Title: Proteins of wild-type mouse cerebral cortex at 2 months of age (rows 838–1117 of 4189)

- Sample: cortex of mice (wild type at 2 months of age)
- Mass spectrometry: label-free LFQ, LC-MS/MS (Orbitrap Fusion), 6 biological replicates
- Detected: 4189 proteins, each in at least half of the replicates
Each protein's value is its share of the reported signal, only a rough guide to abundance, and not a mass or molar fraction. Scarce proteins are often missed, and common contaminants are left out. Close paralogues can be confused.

Rank	Symbol	Accession	Protein	Amount (%)
838	Huwe1	Q7TMY8	E3 ubiquitin-protein ligase HUWE1	0.014
839	Madd	Q80U28	MAP kinase-activating death domain protein	0.014
840	Caskin1	Q6P9K8	Caskin-1	0.014
841	Rap1gap	A2ALS5	Rap1 GTPase-activating protein 1	0.014
842	Psmd11	Q8BG32	26S proteasome non-ATPase regulatory subunit 11	0.014
843	Rpl14	Q9CR57	Large ribosomal subunit protein eL14	0.014
844	Hdhd2	Q3UGR5	Haloacid dehalogenase-like hydrolase domain-containing protein 2	0.014
845	Ly6h	Q9WUC3	Lymphocyte antigen 6H	0.014
846	Marcks	P26645	Myristoylated alanine-rich C-kinase substrate	0.014
847	Atic	Q9CWJ9	Bifunctional purine biosynthesis protein ATIC	0.014
848	Sptb	Q3UGX2	Spectrin beta chain	0.014
849	Oat	P29758	Ornithine aminotransferase, mitochondrial	0.014
850	Nherf1	P70441	Na(+)/H(+) exchange regulatory cofactor NHE-RF1	0.014
851	Mpc2	Q9D023	Mitochondrial pyruvate carrier 2	0.014
852	Ahsa1	Q8BK64	Activator of 90 kDa heat shock protein ATPase homolog 1	0.014
853	Map1lc3a	Q91VR7	Microtubule-associated protein 1 light chain 3 alpha	0.014
854	Ndufa5	Q9CPP6	NADH dehydrogenase [ubiquinone] 1 alpha subcomplex subunit 5	0.014
855	Rpl23a	P62751	Large ribosomal subunit protein uL23	0.014
856	Ranbp1	P34022	Ran-specific GTPase-activating protein	0.014
857	Prkacb	P68181	cAMP-dependent protein kinase catalytic subunit beta	0.014
858	Rgs6	Q9Z2H2	Regulator of G-protein signaling 6	0.014
859	Ndrg4	Q8BTG7	Protein NDRG4	0.014
860	Gabrb2	P63137	Gamma-aminobutyric acid receptor subunit beta-2	0.014
861	Psmd1	Q3TXS7	26S proteasome non-ATPase regulatory subunit 1	0.014
862	Yars1	Q91WQ3	Tyrosine--tRNA ligase, cytoplasmic	0.014
863	Scn2a	B1AWN6	Sodium channel protein type 2 subunit alpha	0.014
864	Nap1l4	Q78ZA7	Nucleosome assembly protein 1-like 4	0.014
865	Hibadh	Q99L13	3-hydroxyisobutyrate dehydrogenase, mitochondrial	0.014
866	Ezr	P26040	Ezrin	0.014
867	Acaa2	Q8BWT1	3-ketoacyl-CoA thiolase, mitochondrial	0.014
868	Tppp3	Q9CRB6	Tubulin polymerization-promoting protein family member 3	0.014
869	Atp5mk	Q78IK2	ATP synthase F(0) complex subunit k, mitochondrial	0.013
870	Psma2	P49722	Proteasome subunit alpha type-2	0.013
871	Dnaja2	Q9QYJ0	DnaJ homolog subfamily A member 2	0.013
872	Sbf1	Q6ZPE2	Myotubularin-related protein 5	0.013
873	Gria3	B0QZW1	Glutamate receptor	0.013
874	Pgp	Q8CHP8	Glycerol-3-phosphate phosphatase	0.013
875	Rpl13	P47963	Large ribosomal subunit protein eL13	0.013
876	Aldh1a1	P24549	Aldehyde dehydrogenase 1A1	0.013
877	Cops3	O88543	COP9 signalosome complex subunit 3	0.013
878	Psmd3	P14685	26S proteasome non-ATPase regulatory subunit 3	0.013
879	Ppp1r9b	Q6R891	Neurabin-2	0.013
880	Pin1	Q9QUR7	Peptidyl-prolyl cis-trans isomerase NIMA-interacting 1	0.013
881	Psmc6	P62334	26S proteasome regulatory subunit 10B	0.013
882	Itpa	Q9D892	Inosine triphosphate pyrophosphatase	0.013
883	Farp1	F8VPU2	FERM, ARHGEF and pleckstrin domain-containing protein 1	0.013
884	Ugp2	Q91ZJ5	UTP--glucose-1-phosphate uridylyltransferase	0.013
885	Rps6	P62754	Small ribosomal subunit protein eS6	0.013
886	Dynlrb1	P62627	Dynein light chain roadblock-type 1	0.013
887	Vat1	Q62465	Synaptic vesicle membrane protein VAT-1 homolog	0.013
888	Hapln1	Q9QUP5	Hyaluronan and proteoglycan link protein 1	0.013
889	Map4	P27546	Microtubule-associated protein 4	0.013
890	Rpl17	Q9CPR4	Large ribosomal subunit protein uL22	0.013
891	Kif1a	P33173	Kinesin-like protein KIF1A	0.013
892	Fus	P56959	RNA-binding protein FUS	0.013
893	Sccpdh	Q8R127	Saccharopine dehydrogenase-like oxidoreductase	0.013
894	Pld3	O35405	5'-3' exonuclease PLD3	0.013
895	Lypla2	Q9WTL7	Acyl-protein thioesterase 2	0.013
896	Pzp	Q61838	Pregnancy zone protein	0.013
897	Usp14	Q9JMA1	Ubiquitin carboxyl-terminal hydrolase 14	0.013
898	Relch	Q148V7	RAB11-binding protein RELCH	0.013
899	Csnk2b	P67871	Casein kinase II subunit beta	0.013
900	Bcas1	Q80YN3	Breast carcinoma-amplified sequence 1 homolog	0.013
901	Blmh	Q8R016	Bleomycin hydrolase	0.013
902	Set	Q9EQU5	Protein SET	0.013
903	Atp5mj	P56379	ATP synthase F(0) complex subunit j, mitochondrial	0.013
904	Nt5c	Q9JM14	5'(3')-deoxyribonucleotidase, cytosolic type	0.013
905	Bsg	P18572	Basigin	0.013
906	Hnrnph2	P70333	Heterogeneous nuclear ribonucleoprotein H2	0.013
907	Khsrp	Q3U0V1	Far upstream element-binding protein 2	0.013
908	Xpo1	Q6P5F9	Exportin-1	0.013
909	Rps18	P62270	Small ribosomal subunit protein uS13	0.013
910	Pde1a	Q61481	Dual specificity calcium/calmodulin-dependent 3',5'-cyclic nucleotide phosphodiesterase 1A	0.013
911	Septin2	P42208	Septin-2	0.013
912	Paics	Q9DCL9	Bifunctional phosphoribosylaminoimidazole carboxylase/phosphoribosylaminoimidazole succinocarboxamide synthetase	0.013
913	Septin4	P28661	Septin-4	0.013
914	Ndrg1	Q62433	Protein NDRG1	0.013
915	Pals2	Q9JLB0	Protein PALS2	0.013
916	Cst3	P21460	Cystatin-C	0.012
917	Ppa2	Q91VM9	Inorganic pyrophosphatase 2, mitochondrial	0.012
918	Vps26b	Q8C0E2	Vacuolar protein sorting-associated protein 26B	0.012
919	Ndufa11	Q9D8B4	NADH dehydrogenase [ubiquinone] 1 alpha subcomplex subunit 11	0.012
920	Psip1	Q99JF8	PC4 and SFRS1-interacting protein	0.012
921	Pde10a	Q8CA95	cAMP and cAMP-inhibited cGMP 3',5'-cyclic phosphodiesterase 10A	0.012
922	Rps11	P62281	Small ribosomal subunit protein uS17	0.012
923	Hp1bp3	Q3TEA8	Heterochromatin protein 1-binding protein 3	0.012
924	Rpl24	Q8BP67	Large ribosomal subunit protein eL24	0.012
925	Ppp2r5e	Q61151	Serine/threonine-protein phosphatase 2A 56 kDa regulatory subunit epsilon isoform	0.012
926	Dnaja1	P63037	DnaJ homolog subfamily A member 1	0.012
927	Bcat1	P24288	Branched-chain-amino-acid aminotransferase, cytosolic	0.012
928	Maoa	Q64133	Amine oxidase [flavin-containing] A	0.012
929	Nsfl1c	Q9CZ44	NSFL1 cofactor p47	0.012
930	Hadhb	Q99JY0	Trifunctional enzyme subunit beta, mitochondrial	0.012
931	Arpc5l	Q9D898	Actin-related protein 2/3 complex subunit 5-like protein	0.012
932	Necap1	Q9CR95	Adaptin ear-binding coat-associated protein 1	0.012
933	Eif4a1	P60843	Eukaryotic initiation factor 4A-I	0.012
934	Mfn1	Q811U4	Mitofusin-1	0.012
935	Rpl30	P62889	Large ribosomal subunit protein eL30	0.012
936	Tceal5	Q8CCT4	Transcription elongation factor A protein-like 5	0.012
937	Gabra1	P62812	Gamma-aminobutyric acid receptor subunit alpha-1	0.012
938	Twf2	Q9Z0P5	Twinfilin-2	0.012
939	Nt5dc3	Q3UHB1	5'-nucleotidase domain-containing protein 3	0.012
940	Plxna4	Q80UG2	Plexin-A4	0.012
941	Serpina1d	Q00897	Alpha-1-antitrypsin 1-4	0.012
942	Rps2	P25444	Small ribosomal subunit protein uS5	0.012
943	Abhd12	Q99LR1	Lysophosphatidylserine lipase ABHD12	0.012
944	Gps1	Q99LD4	COP9 signalosome complex subunit 1	0.012
945	Psmc2	P46471	26S proteasome regulatory subunit 7	0.012
946	Prmt1	Q9JIF0	Protein arginine N-methyltransferase 1	0.012
947	Pdcd6ip	Q9WU78	Programmed cell death 6-interacting protein	0.012
948	Nnt	Q61941	NAD(P) transhydrogenase, mitochondrial	0.012
949	Rbbp9	O88851	Serine hydrolase RBBP9	0.012
950	Cul3	Q9JLV5	Cullin-3	0.012
951	Coro2b	Q8BH44	Coronin-2B	0.012
952	Rpl27	P61358	Large ribosomal subunit protein eL27	0.012
953	Shank1	D3YZU1	SH3 and multiple ankyrin repeat domains protein 1	0.012
954	Ppp1r9a	Q7TN74	Neurabin-1	0.012
955	Pdxp	P60487	Chronophin	0.012
956	Purb	O35295	Transcriptional regulator protein Pur-beta	0.012
957	Gspt1	Q8R050	Eukaryotic peptide chain release factor GTP-binding subunit ERF3A	0.012
958	Tollip	Q9QZ06	Toll-interacting protein	0.012
959	Cpne5	Q8JZW4	Copine-5	0.012
960	Aldh1b1	Q9CZS1	Aldehyde dehydrogenase X, mitochondrial	0.012
961	Rnpep	Q8VCT3	Aminopeptidase B	0.012
962	Eloc	P83940	Elongin-C	0.012
963	Atcay	Q8BHE3	Caytaxin	0.012
964	Chchd3	Q9CRB9	MICOS complex subunit Mic19	0.012
965	Shank2	Q80Z38	SH3 and multiple ankyrin repeat domains protein 2	0.012
966	Kgd4	Q9CQX8	Alpha-ketoglutarate dehydrogenase component 4	0.012
967	Ptprs	B0V2N1	Receptor-type tyrosine-protein phosphatase S	0.012
968	Map2k4	P47809	Dual specificity mitogen-activated protein kinase kinase 4	0.012
969	Gars1	Q9CZD3	Glycine--tRNA ligase	0.012
970	Ipo7	Q9EPL8	Importin-7	0.012
971	Gja1	P23242	Gap junction alpha-1 protein	0.012
972	Psmc3	O88685	26S proteasome regulatory subunit 6A	0.012
973	Mtx2	O88441	Metaxin-2	0.012
974	Pcsk1n	Q9QXV0	ProSAAS	0.012
975	Kctd16	Q5DTY9	BTB/POZ domain-containing protein KCTD16	0.012
976	Ak3	Q9WTP7	GTP:AMP phosphotransferase AK3, mitochondrial	0.012
977	Rbmxl1	Q91VM5	RNA binding motif protein, X-linked-like-1	0.012
978	Psmd7	P26516	26S proteasome non-ATPase regulatory subunit 7	0.012
979	Snd1	Q78PY7	Staphylococcal nuclease domain-containing protein 1	0.011
980	Fbxo2	Q80UW2	F-box only protein 2	0.011
981	Atp1b3	P97370	Sodium/potassium-transporting ATPase subunit beta-3	0.011
982	Mink1	Q9JM52	Misshapen-like kinase 1	0.011
983	Vps29	Q9QZ88	Vacuolar protein sorting-associated protein 29	0.011
984	Ptpn11	P35235	Tyrosine-protein phosphatase non-receptor type 11	0.011
985	Hsbp1	Q9CQZ1	Heat shock factor-binding protein 1	0.011
986	Rps10	P63325	Small ribosomal subunit protein eS10	0.011
987	Appl1	Q8K3H0	DCC-interacting protein 13-alpha	0.011
988	Hspa2	P17156	Heat shock-related 70 kDa protein 2	0.011
989	Nudt3	Q9JI46	Diphosphoinositol polyphosphate phosphohydrolase 1	0.011
990	Slc8a1	P70414	Sodium/calcium exchanger 1	0.011
991	Sugt1	Q9CX34	Protein SGT1 homolog	0.011
992	Cops5	O35864	COP9 signalosome complex subunit 5	0.011
993	Pa2g4	P50580	Proliferation-associated protein 2G4	0.011
994	Cadm4	Q8R464	Cell adhesion molecule 4	0.011
995	Eps15l1	Q60902	Epidermal growth factor receptor substrate 15-like 1	0.011
996	Lin7c	O88952	Protein lin-7 homolog C	0.011
997	Adcy5	P84309	Adenylate cyclase type 5	0.011
998	Cdh13	Q9WTR5	Cadherin-13	0.011
999	Unc13a	Q4KUS2	Protein unc-13 homolog A	0.011
1000	Kbtbd11	Q8BNW9	Kelch repeat and BTB domain-containing protein 11	0.011
1001	Alg2	Q9DBE8	Alpha-1,3/1,6-mannosyltransferase ALG2	0.011
1002	Apoa1	Q00623	Apolipoprotein A-I	0.011
1003	Hagh	Q99KB8	Hydroxyacylglutathione hydrolase, mitochondrial	0.011
1004	Sfxn1	Q99JR1	Sideroflexin-1	0.011
1005	Cnksr2	Q80YA9	Connector enhancer of kinase suppressor of ras 2	0.011
1006	Ntrk2	P15209	BDNF/NT-3 growth factors receptor	0.011
1007	Sacm1l	Q9EP69	Phosphatidylinositol-3-phosphatase SAC1	0.011
1008	Epha4	Q03137	Ephrin type-A receptor 4	0.011
1009	Elob	P62869	Elongin-B	0.011
1010	Syncrip	Q7TMK9	Heterogeneous nuclear ribonucleoprotein Q	0.011
1011	Rpl15	Q9CZM2	Large ribosomal subunit protein eL15	0.011
1012	Rab1b	Q9D1G1	Ras-related protein Rab-1B	0.011
1013	Lxn	P70202	Latexin	0.011
1014	Tbc1d24	Q3UUG6	TBC1 domain family member 24	0.011
1015	Psmd6	Q99JI4	26S proteasome non-ATPase regulatory subunit 6	0.011
1016	Prkar1a	Q9DBC7	cAMP-dependent protein kinase type I-alpha regulatory subunit	0.011
1017	Ap1m1	P35585	AP-1 complex subunit mu-1	0.011
1018	Pcca	Q91ZA3	Propionyl-CoA carboxylase alpha chain, mitochondrial	0.011
1019	Gpx4	O70325	Phospholipid hydroperoxide glutathione peroxidase GPX4	0.011
1020	Cacna2d3	Q9Z1L5	Voltage-dependent calcium channel subunit alpha-2/delta-3	0.011
1021	Myef2	Q8C854	Myelin expression factor 2	0.011
1022	Coro1b	Q9WUM3	Coronin-1B	0.011
1023	Ddx6	P54823	Probable ATP-dependent RNA helicase DDX6	0.011
1024	Rad23b	P54728	UV excision repair protein RAD23 homolog B	0.011
1025	Mthfd1	Q922D8	C-1-tetrahydrofolate synthase, cytoplasmic	0.011
1026	Ak4	Q9WUR9	Adenylate kinase 4, mitochondrial	0.011
1027	Rab18	P35293	Ras-related protein Rab-18	0.011
1028	Enpp6	Q8BGN3	Glycerophosphocholine cholinephosphodiesterase ENPP6	0.011
1029	Trim28	Q62318	Transcription intermediary factor 1-beta	0.011
1030	Hnrnpdl	Q9Z130	Heterogeneous nuclear ribonucleoprotein D-like	0.011
1031	Grhpr	Q91Z53	Glyoxylate reductase/hydroxypyruvate reductase	0.011
1032	Rpl21	O09167	Large ribosomal subunit protein eL21	0.011
1033	Slc6a17	Q8BJI1	Sodium-dependent neutral amino acid transporter SLC6A17	0.011
1034	Slc32a1	O35633	Vesicular inhibitory amino acid transporter	0.011
1035	Scai	Q8C8N2	Protein SCAI	0.011
1036	Lrrc7	Q80TE7	Leucine-rich repeat-containing protein 7	0.011
1037	Cntnap2	Q9CPW0	Contactin-associated protein-like 2	0.011
1038	Psmb6	Q60692	Proteasome subunit beta type-6	0.011
1039	Agap2	Q3UHD9	Arf-GAP with GTPase, ANK repeat and PH domain-containing protein 2	0.011
1040	Mtch1	Q791T5	Mitochondrial carrier homolog 1	0.011
1041	Pccb	Q99MN9	Propionyl-CoA carboxylase beta chain, mitochondrial	0.011
1042	Atox1	O08997	Copper transport protein ATOX1	0.011
1043	Trio	Q0KL02	Triple functional domain protein	0.011
1044	Adgrl1	Q80TR1	Adhesion G protein-coupled receptor L1	0.01
1045	Prepl	Q8C167	Prolyl endopeptidase-like	0.01
1046	Rida	P52760	2-iminobutanoate/2-iminopropanoate deaminase	0.01
1047	Ensa	P60840	Alpha-endosulfine	0.01
1048	Psmb4	P99026	Proteasome subunit beta type-4	0.01
1049	Adk	P55264	Adenosine kinase	0.01
1050	Agl	F8VPN4	Glycogen debranching enzyme	0.01
1051	Dgkb	Q6NS52	Diacylglycerol kinase beta	0.01
1052	Srsf1	Q6PDM2	Serine/arginine-rich splicing factor 1	0.01
1053	Rps13	P62301	Small ribosomal subunit protein uS15	0.01
1054	Uchl3/Uchl4	Q9JKB1	Ubiquitin carboxyl-terminal hydrolase isozyme L3	0.01
1055	Ykt6	Q9CQW1	Synaptobrevin homolog YKT6	0.01
1056	Psmc4	P54775	26S proteasome regulatory subunit 6B	0.01
1057	Cdc37	Q61081	Hsp90 co-chaperone Cdc37	0.01
1058	Psmb7	P70195	Proteasome subunit beta type-7	0.01
1059	Bphl	Q8R164	Serine hydrolase BPHL	0.01
1060	Rpl27a	P14115	Large ribosomal subunit protein uL15	0.01
1061	Cds2	Q99L43	Phosphatidate cytidylyltransferase 2	0.01
1062	Hadh	Q61425	Hydroxyacyl-coenzyme A dehydrogenase, mitochondrial	0.01
1063	Mtcl3	Q6NZL0	Microtubule cross-linking factor 3	0.01
1064	Rpl18a	P62717	Large ribosomal subunit protein eL20	0.01
1065	Ndufab1	Q9CR21	Acyl carrier protein, mitochondrial	0.01
1066	Gna11	P21278	Guanine nucleotide-binding protein subunit alpha-11	0.01
1067	Gad1	P48318	Glutamate decarboxylase 1	0.01
1068	Elavl1	P70372	ELAV-like protein 1	0.01
1069	Rps14	P62264	Small ribosomal subunit protein uS11	0.01
1070	Cd200	O54901	OX-2 membrane glycoprotein	0.01
1071	Abi2	A0A087WRS3	Abl interactor 2	0.01
1072	Eef1d	F6ZFU0	Elongation factor 1-delta	0.01
1073	Nutf2	P61971	Nuclear transport factor 2	0.01
1074	Nlgn3	Q8BYM5	Neuroligin-3	0.01
1075	Dars1	Q922B2	Aspartate--tRNA ligase, cytoplasmic	0.01
1076	Srm	Q64674	Spermidine synthase	0.01
1077	Rab35	Q6PHN9	Ras-related protein Rab-35	0.01
1078	Tprg1l	Q9DBS2	Tumor protein p63-regulated gene 1-like protein	0.01
1079	Slit3	Q9WVB4	Slit homolog 3 protein	0.01
1080	Rplp1	P47955	Large ribosomal subunit protein P1	0.0098
1081	Cryab	P23927	Alpha-crystallin B chain	0.0098
1082	Nudc	O35685	Nuclear migration protein nudC	0.0098
1083	Acot13	Q9CQR4	Acyl-coenzyme A thioesterase 13	0.0098
1084	Wdr47	Q8CGF6	WD repeat-containing protein 47	0.0097
1085	Srgap3	E9QN14	SLIT-ROBO Rho GTPase activating protein 3	0.0097
1086	Pvalb	P32848	Parvalbumin alpha	0.0097
1087	Als2	Q920R0	Alsin	0.0097
1088	Strn	O55106	Striatin	0.0097
1089	Psmb3	Q9R1P1	Proteasome subunit beta type-3	0.0097
1090	H2az2/H2az1	Q3THW5	Histone H2A.V	0.0096
1091	Diras2	Q5PR73	GTP-binding protein Di-Ras2	0.0096
1092	Psmc1	P62192	26S proteasome regulatory subunit 4	0.0096
1093	Rpl18	P35980	Large ribosomal subunit protein eL18	0.0096
1094	Acot9	Q9R0X4	Acyl-coenzyme A thioesterase 9, mitochondrial	0.0096
1095	Mal2	Q8BI08	Protein MAL2	0.0095
1096	Rnh1	Q91VI7	Ribonuclease inhibitor	0.0095
1097	Afg2a	Q3UMC0	ATPase family gene 2 protein homolog A	0.0095
1098	Syt7	Q9R0N7	Synaptotagmin-7	0.0095
1099	Hebp1	Q9R257	Heme-binding protein 1	0.0095
1100	Farsb	Q9WUA2	Phenylalanine--tRNA ligase beta subunit	0.0095
1101	Psmb5	O55234	Proteasome subunit beta type-5	0.0095
1102	G3bp2	P97379	Ras GTPase-activating protein-binding protein 2	0.0095
1103	Serpina3k	P07759	Serine protease inhibitor A3K	0.0094
1104	Rpl31	P62900	Large ribosomal subunit protein eL31	0.0094
1105	Hdgfl3	Q9JMG7	Hepatoma-derived growth factor-related protein 3	0.0094
1106	Get3	O54984	ATPase GET3	0.0094
1107	Snx27	Q3UHD6	Sorting nexin-27	0.0094
1108	Copa	Q8CIE6	Coatomer subunit alpha	0.0094
1109	Arhgef7	Q9ES28	Rho guanine nucleotide exchange factor 7	0.0094
1110	Mpi	Q924M7	Mannose-6-phosphate isomerase	0.0094
1111	Fkbp4	P30416	Peptidyl-prolyl cis-trans isomerase FKBP4	0.0094
1112	Ube2d3	P61079	Ubiquitin-conjugating enzyme E2 D3	0.0093
1113	Cul5	Q9D5V5	Cullin-5	0.0093
1114	Dnajc11	Q5U458	DnaJ homolog subfamily C member 11	0.0093
1115	Rabggta	Q9JHK4	Geranylgeranyl transferase type-2 subunit alpha	0.0093
1116	Rpl19	P84099	Large ribosomal subunit protein eL19	0.0093
1117	Por	P37040	NADPH--cytochrome P450 reductase	0.0093